# Sus scrofa Small ribosomal subunit protein eS19 (RPS19)

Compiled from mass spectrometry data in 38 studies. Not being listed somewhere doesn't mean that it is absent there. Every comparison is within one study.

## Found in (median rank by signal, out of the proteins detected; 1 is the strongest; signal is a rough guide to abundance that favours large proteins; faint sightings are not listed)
• pancreatic ductal organoids — no. 68 of 8300 (1 study)
• pancreas — no. 82 of 6500 (2 studies, 61 to 100)
• duodenum — no. 140 of 3500 (1 study)
• proximal colon — no. 160 of 3500 (1 study)
• ileum — no. 170 of 3300 (1 study)
• jejunum — no. 180 of 3500 (1 study)
• IPEC-J2 cells (Sus scrofa with Salmonella enterica) — no. 160 of 2100 (1 study)
• cecum — no. 250 of 3500 (1 study)
• IPEC-J2 cells — no. 210 of 2000 (1 study)
• distal colon — no. 270 of 3200 (1 study)
• liver — no. 300 of 3700 (2 studies, 110 to 490)
• stomach fundus — no. 270 of 2400 (1 study)
• articular cartilage — no. 130 of 520 (1 study)
• right ventricle — no. 430 of 5000 (1 study)
• left ventricle — no. 430 of 5000 (1 study)
• stomach pylorus — no. 340 of 3000 (1 study)
• peripheral blood mononuclear cells — no. 330 of 2800 (1 study)
• airway leukocytes — no. 340 of 2400 (1 study)
• right atrium — no. 530 of 5200 (1 study)
• left atrium — no. 600 of 5200 (1 study)
• breast — no. 390 of 2200 (1 study)
• jejunum (Sus scrofa domesticus with Porcine epidemic diarrhea virus) — no. 310 of 1300 (1 study)
• lung — no. 580 of 4200 (2 studies, 230 to 930)
• oocytes — no. 380 of 1700 (1 study)
• lung — no. 620 of 4600 (1 study)
• longissimus dorsi muscle — no. 670 of 5100 (1 study)
• jejunum — no. 370 of 1300 (1 study)
• skeletal muscle — no. 590 of 3000 (1 study)
• endometrium — no. 870 of 5100 (1 study)
• kidney — no. 700 of 3300 (1 study)
• bladder urothelium — no. 280 of 490 (1 study)
• vocal fold — no. 550 of 1600 (1 study)
• heart left ventricle — no. 690 of 2400 (2 studies, 570 to 820)
• lung upper lobe — no. 810 of 2900 (1 study)
• granulosa cells — no. 910 of 3700 (2 studies, 560 to 1300)
• lung lower lobe — no. 860 of 3200 (1 study)
• skeletal muscle — no. 480 of 780 (1 study)
• heart — no. 850 of 2400 (1 study)
• fermented sausage (Sus scrofa with Lactococcus lactis) — no. 770 of 1900 (1 study)
• anterior pituitary cells — no. 1400 of 6400 (1 study)
• heart — no. 800 of 1400 (1 study)
• caudate nucleus — no. 1800 of 5100 (1 study)
• cerebral cortex — no. 1800 of 4600 (1 study)

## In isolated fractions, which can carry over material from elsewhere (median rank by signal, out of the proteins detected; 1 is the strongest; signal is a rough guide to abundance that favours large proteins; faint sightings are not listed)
• liver, microsomes — no. 70 of 1000 (2 studies, 21 to 120)
• liver, microsomes — no. 160 of 1600 (1 study)
• small intestine, extracellular matrix — no. 190 of 700 (1 study)
• gastric parietal cells, tubulovesicles — no. 530 of 2400 (1 study)
• gastric parietal cells, stimulation-associated vesicles — no. 630 of 2400 (1 study)

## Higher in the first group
• postnatal day 3 vs adult — liver microsomes of Göttingen minipigs — 1.6x (n=4)
• postnatal day 1 vs adult — liver microsomes of Göttingen minipigs — 1.6x (n=4)
• gestational day 108 vs adult — liver microsomes of Göttingen minipigs — 1.8x (n=4)

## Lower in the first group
• decellularized vs native tissue — decellularized extracellular matrix from pig vocal fold vs native vocal fold tissue of pig — 11x (n=6)